## AASS aminoadipate-semialdehyde synthase, Sus scrofa

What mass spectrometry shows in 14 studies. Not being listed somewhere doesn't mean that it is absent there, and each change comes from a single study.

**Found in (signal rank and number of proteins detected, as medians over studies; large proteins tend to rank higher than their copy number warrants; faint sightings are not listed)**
• left atrium  no. 150 of 5200 (1 study)
• right atrium  no. 170 of 5200 (1 study)
• left ventricle  no. 370 of 5000 (1 study)
• right ventricle  no. 410 of 5000 (1 study)
• heart  no. 380 of 2400 (1 study)
• kidney  no. 560 of 3300 (1 study)
• heart  no. 420 of 1400 (1 study)
• liver  no. 730 of 3700 (2 studies, 270 to 1200)
• heart left ventricle  no. 1400 of 3500 (1 study)
• longissimus dorsi muscle  no. 1700 of 5100 (1 study)
• glomerulus  no. 930 of 1400 (1 study)
• lung  no. 3300 of 6100 (1 study)
• pituitary gland  no. 4000 of 6400 (1 study)
• anterior pituitary cells  no. 4200 of 6400 (1 study)

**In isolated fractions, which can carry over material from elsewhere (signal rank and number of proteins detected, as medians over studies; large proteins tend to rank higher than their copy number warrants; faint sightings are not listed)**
• liver, microsomes  no. 150 of 1600 (1 study)
• liver, cytosol  no. 160 of 1300 (1 study)

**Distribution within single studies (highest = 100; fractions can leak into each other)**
• right atrium 100, left atrium 96, left ventricle 32, right ventricle 27

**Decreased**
• 6 months vs 0 months old, small-body Lijiang pigs — longissimus dorsi muscle of small-body Lijiang pigs — 2.3-fold (n=3)

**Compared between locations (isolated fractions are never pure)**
• left atrium vs left ventricle — heart tissue biopsies of pigs — 2.9-fold higher (n=3)
• right atrium vs right ventricle — heart tissue biopsies of pigs — 3.3-fold higher (n=3)